# Proximity partners of the DELLA protein RGA in Arabidopsis thaliana seedlings, by TurboID labeling against a GFP-TurboID control

RGA is one of the Arabidopsis DELLA proteins. These nuclear regulators repress gibberellin responses and are degraded when gibberellin is perceived; they act mainly by binding transcription factors and chromatin regulators. Ten-day-old seedlings grown in liquid medium and expressing either RGA or GFP fused to the promiscuous biotin ligase TurboID were given biotin, and biotinylated proteins were captured on streptavidin. Proteins that are enriched with the RGA fusion over the freely diffusing GFP fusion are candidate neighbours of RGA in the plant.

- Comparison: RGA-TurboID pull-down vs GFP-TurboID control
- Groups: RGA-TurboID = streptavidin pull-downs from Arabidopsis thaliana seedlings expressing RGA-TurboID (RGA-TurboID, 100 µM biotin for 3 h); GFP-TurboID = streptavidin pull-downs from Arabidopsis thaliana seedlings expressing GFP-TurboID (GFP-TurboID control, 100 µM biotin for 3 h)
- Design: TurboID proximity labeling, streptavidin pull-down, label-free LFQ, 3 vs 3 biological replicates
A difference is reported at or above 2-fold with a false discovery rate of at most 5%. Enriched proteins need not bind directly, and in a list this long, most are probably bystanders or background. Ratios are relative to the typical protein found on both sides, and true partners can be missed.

Of 1610 proteins compared, 147 were enriched.

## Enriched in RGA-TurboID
- RGA DELLA protein RGA	47×, 3/3 agree
- SEU Transcriptional corepressor SEUSS	23×, 3/3 agree
- LUG Transcriptional corepressor LEUNIG	19×, 3/3 agree
- IDD5 Protein indeterminate-domain 5, chloroplastic	18×, 3/3 agree
- LUH Transcriptional corepressor LEUNIG_HOMOLOG	17×, 3/3 agree
- PHL Protein PHYTOCHROME-DEPENDENT LATE-FLOWERING	15×, 3/3 agree
- ARR1 Two-component response regulator ARR1	12×, 3/3 agree
- TPR3 Topless-related protein 3	11×, 3/3 agree
- BHLH130 Transcription factor bHLH130	9.7×, 3/3 agree
- SLK1 Probable transcriptional regulator SLK1	8.7×, 3/3 agree
- TPL Protein TOPLESS	7.8×, 3/3 agree
- TPR4 Topless-related protein 4	7.8×, 3/3 agree
- SWI3C SWI/SNF complex subunit SWI3C	7.3×, 3/3 agree
- DOF2.5 Dof zinc finger protein DOF2.5	6.6×, 3/3 agree
- At5g07940 Dentin sialophosphoprotein-like protein	6.4×, 3/3 agree
- SOK3 Protein SOSEKI 3	6.4×, 3/3 agree
- AIB Transcription factor ABA-INDUCIBLE bHLH-TYPE	6.3×, 3/3 agree
- At5g07970 Uncharacterized protein At5g07970	5.8×, 3/3 agree
- BRD1 bromodomain-containing protein 1	5×, 3/3 agree
- BRIP2 BRAHMA-interacting protein 2	4.9×, 3/3 agree
- MED16 Mediator of RNA polymerase II transcription subunit 16	4.6×, 3/3 agree
- BLH10 BEL1-like homeodomain protein 10	4.6×, 3/3 agree
- MED22A Mediator of RNA polymerase II transcription subunit 22a	4.5×, 3/3 agree
- RFS6 Probable galactinol--sucrose galactosyltransferase 6	4.4×, 3/3 agree
- WRKY18 WRKY transcription factor 18	4.4×, 3/3 agree
- RPL11 Large ribosomal subunit protein uL11c	4.2×, 3/3 agree
- BRM ATP-dependent helicase BRM	4.2×, 3/3 agree
- MED13 Mediator of RNA polymerase II transcription subunit 13	4×, 3/3 agree
- BHLH110 Transcription factor bHLH110	3.9×, 3/3 agree
- EMF1 Protein EMBRYONIC FLOWER 1	3.7×, 3/3 agree
- At5g65540 Transcription initiation factor TFIID subunit	3.7×, 3/3 agree
- ASN1 Asparagine synthetase [glutamine-hydrolyzing] 1	3.7×, 3/3 agree
- At5g14170 SWI/SNF complex component SNF12 homolog	3.5×, 3/3 agree
- TPR2 Topless-related protein 2	3.5×, 3/3 agree
- UGT74D1 UDP-glycosyltransferase 74D1	3.2×, 3/3 agree
- At4g30780 ATP-dependent DNA helicase	3.1×, 3/3 agree
- OBE2 Protein OBERON 2	3.1×, 3/3 agree
- SBP2 Selenium-binding protein 2	3×, 3/3 agree
- KNAT3 Homeobox protein knotted-1-like 3	3×, 3/3 agree
- RPL1 Large ribosomal subunit protein uL1c	3×, 3/3 agree
- SCS1 SAGA complex subunit 1	3×, 3/3 agree
- CYFBP Fructose-1,6-bisphosphatase, cytosolic	3×, 3/3 agree
- rps14 Small ribosomal subunit protein uS14c	3×, 3/3 agree
- P23-1 Co-chaperone protein p23-1	2.9×, 3/3 agree
- CPEFG Elongation factor G, chloroplastic	2.9×, 3/3 agree
- ARP7 Actin-related protein 7	2.8×, 3/3 agree
- At1g13940 F16A14.15	2.8×, 3/3 agree
- GAPA1 Glyceraldehyde-3-phosphate dehydrogenase GAPA1, chloroplastic	2.8×, 3/3 agree
- UGT74F2 UDP-glycosyltransferase 74F2	2.8×, 3/3 agree
- At5g58330 Malate dehydrogenase [NADP], chloroplastic	2.7×, 3/3 agree
- At1g32060 Phosphoribulokinase, chloroplastic	2.7×, 3/3 agree
- AT2S2 2S seed storage protein 2	2.7×, 3/3 agree
- FRS12 Protein FAR1-RELATED SEQUENCE 12	2.7×, 3/3 agree
- TIC Protein TIME FOR COFFEE	2.7×, 3/3 agree
- AFPH2 AFP homolog 2	2.7×, 3/3 agree
- At1g24300 GYF domain-containing protein	2.7×, 3/3 agree
- NUP214 Nuclear pore complex protein NUP214	2.7×, 3/3 agree
- SWO1 Protein SWOLLEN 1	2.7×, 3/3 agree
- LST8-1 Target of rapamycin complex subunit LST8-1	2.6×, 3/3 agree
- HCF244 Protein HIGH CHLOROPHYLL FLUORESCENCE PHENOTYPE 244, chloroplastic	2.6×, 3/3 agree
- TRA1a	2.6×, 3/3 agree
- CHR4 Protein CHROMATIN REMODELING 4	2.6×, 3/3 agree
- RPS3B Small ribosomal subunit protein uS3y	2.6×, 2/2 agree
- HS1 Hygromycin-Sensitive 1	2.5×, 3/3 agree
- rpl14 Large ribosomal subunit protein uL14c	2.5×, 3/3 agree
- At3g19895 PUB 62/63 C-terminal domain-containing protein	2.5×, 3/3 agree
- At4g24200 Transcription elongation factor (TFIIS) family protein	2.5×, 3/3 agree
- CYP20-3 Peptidyl-prolyl cis-trans isomerase CYP20-3, chloroplastic	2.5×, 3/3 agree
- BXL1 Beta-D-xylosidase 1	2.5×, 3/3 agree
- At4g23680 Bet v I/Major latex protein domain-containing protein	2.5×, 2/2 agree
- FREE1 Protein FREE1	2.5×, 3/3 agree
- MED14 Mediator of RNA polymerase II transcription subunit 14	2.4×, 3/3 agree
- At5g24490 30S ribosomal protein	2.4×, 3/3 agree
- AHL14 AT-hook motif nuclear-localized protein 14	2.4×, 3/3 agree
- MED12 Mediator of RNA polymerase II transcription subunit 12	2.4×, 3/3 agree
- CDSP32 Thioredoxin-like protein CDSP32, chloroplastic	2.4×, 3/3 agree
- At4g27700 Rhodanese-like domain-containing protein 14, chloroplastic	2.3×, 3/3 agree
- PAL2 Phenylalanine ammonia-lyase 2	2.3×, 3/3 agree
- CAT2 Catalase-2	2.3×, 3/3 agree
- RPL24 Large ribosomal subunit protein uL24c	2.3×, 3/3 agree
- PCH1 Protein PHOTOPERIODIC CONTROL OF HYPOCOTYL 1	2.3×, 3/3 agree
- TCP8 Transcription factor TCP8	2.3×, 3/3 agree
- RPI3 Probable ribose-5-phosphate isomerase 3, chloroplastic	2.3×, 3/3 agree
- RPE Ribulose-5-phosphate-3-epimerase, chloroplastic	2.3×, 3/3 agree
- BPC1 Protein BASIC PENTACYSTEINE1	2.3×, 3/3 agree
- AGT1 Serine--glyoxylate aminotransferase	2.3×, 3/3 agree
- SS3 Starch synthase 3, chloroplastic/amyloplastic	2.3×, 3/3 agree
- GRF8 14-3-3-like protein G-BOX factor 14 kappa	2.3×, 2/2 agree
- THF1 Protein THYLAKOID FORMATION 1, chloroplastic	2.3×, 3/3 agree
- At3g43540 Initiation factor 4F subunit (DUF1350)	2.3×, 3/3 agree
- SWI3D SWI/SNF complex subunit SWI3D	2.3×, 3/3 agree
- TurboID	2.2×, 3/3 agree
- DRP1A Phragmoplastin DRP1A	2.2×, 3/3 agree
- PLAT2 PLAT domain-containing protein 2	2.2×, 3/3 agree
- RPS1 Small ribosomal subunit protein bS1c	2.2×, 3/3 agree
- UGT73B1 UDP-glycosyltransferase 73B1	2.2×, 3/3 agree
- ABC1K1 Protein ACTIVITY OF BC1 COMPLEX KINASE 1, chloroplastic	2.2×, 3/3 agree
- SYD Chromatin structure-remodeling complex protein SYD	2.2×, 3/3 agree
- At1g24360 3-oxoacyl-[acyl-carrier-protein] reductase, chloroplastic	2.2×, 3/3 agree
- rps19 Small ribosomal subunit protein uS19c	2.2×, 3/3 agree
- FBA5 Fructose-bisphosphate aldolase 5, cytosolic	2.2×, 3/3 agree
- At4g15930 Dynein light chain	2.2×, 3/3 agree
- HCF173 Protein HIGH CHLOROPHYLL FLUORESCENCE PHENOTYPE 173, chloroplastic	2.2×, 3/3 agree
- MET1 Protein MET1, chloroplastic	2.1×, 3/3 agree
- ADK2 Adenosine kinase 2	2.1×, 3/3 agree
- DRP2B Dynamin-2B	2.1×, 3/3 agree
- At5g14260 Uncharacterized protein At5g14260	2.1×, 3/3 agree
- RPS27D Small ribosomal subunit protein eS27w	2.1×, 3/3 agree
- RPS13 Small ribosomal subunit protein uS13c	2.1×, 3/3 agree
- RD21C Probable cysteine protease RD21C	2.1×, 3/3 agree
- CP12-1 Calvin cycle protein CP12-1, chloroplastic	2.1×, 3/3 agree
- HSP70-7 Heat shock 70 kDa protein 7, chloroplastic	2.1×, 3/3 agree
- SDH Sorbitol dehydrogenase	2.1×, 3/3 agree
- BHLH128 Transcription factor bHLH128	2.1×, 3/3 agree
- DRP1C Phragmoplastin DRP1C	2.1×, 3/3 agree
- GLYR2 Glyoxylate/succinic semialdehyde reductase 2, chloroplastic	2.1×, 3/3 agree
- HER2 hexenal response 2	2×, 3/3 agree
- IMPA4 Importin subunit alpha-4	2×, 3/3 agree
- RPL17 Large ribosomal subunit protein bL17c	2×, 3/3 agree
- SUO 'shuttle' in chinese	2×, 3/3 agree
- CLPD Chaperone protein ClpD, chloroplastic	2×, 3/3 agree
- At5g53330 (thale cress) hypothetical protein	2×, 3/3 agree
- BCE2 Lipoamide acyltransferase component of branched-chain alpha-keto acid dehydrogenase complex, mitochondrial	2×, 3/3 agree
- At5g45170 Haloacid dehalogenase-like hydrolase (HAD) superfamily protein	2×, 3/3 agree

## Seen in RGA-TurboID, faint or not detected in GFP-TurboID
- BIB Zinc finger protein BALDIBIS	3/3 replicates
- GAF1 Zinc finger protein GAI-ASSOCIATED FACTOR 1	3/3 replicates
- TCP22 Transcription factor TCP22	3/3 replicates
- At5g47190 Large ribosomal subunit protein bL19cy	3/3 replicates
- TIFY7 Protein TIFY 7	3/3 replicates
- IDD4 Protein indeterminate-domain 4, chloroplastic	3/3 replicates
- AHL20 AT-hook motif nuclear-localized protein 20	3/3 replicates
- ARF19 Auxin response factor 19	3/3 replicates
- BZR1 Protein BRASSINAZOLE-RESISTANT 1	3/3 replicates
- TAF12B Transcription initiation factor TFIID subunit 12b	3/3 replicates
- At2g20550 AT2G20550 protein	3/3 replicates
- WRKY3 Probable WRKY transcription factor 3	3/3 replicates
- XYLA Xylose isomerase	3/3 replicates
- AtHBP2 haem-binding protein 2, cytosolic heme (tetrapyrrole) binding protein 2	3/3 replicates
- RPS6 Small ribosomal subunit protein bS6c	3/3 replicates
- GPX1 Phospholipid hydroperoxide glutathione peroxidase 1, chloroplastic	3/3 replicates
- MED15A Mediator of RNA polymerase II transcription subunit 15a	3/3 replicates
- BLH1 BEL1-like homeodomain protein 1	3/3 replicates
- NUC Zinc finger protein NUTCRACKER	3/3 replicates
- WRKY47 Probable WRKY transcription factor 47	3/3 replicates
- OEP37 Outer envelope pore protein 37, chloroplastic	3/3 replicates
- AAE5 Probable acyl-activating enzyme 5, peroxisomal	3/3 replicates
- DOF5.7 Dof zinc finger protein DOF5.7	3/3 replicates

Besides the bait itself, the most enriched proteins include the SEUSS–LEUNIG/LEUNIG_HOMOLOG corepressor module, TOPLESS and its relatives TPR3 and TPR4, and transcription factors already linked to DELLA signalling such as the indeterminate-domain proteins IDD4, IDD5 and GAF1, ARR1, BZR1 and TIFY7. Mediator subunits, including the kinase-module subunit MED13, and SWI/SNF chromatin-remodelling components (BRM, SYD, SWI3C, BRIP2, BRD1) are also enriched. Proximity labelling marks neighbours within a short radius, so enrichment does not by itself show direct binding.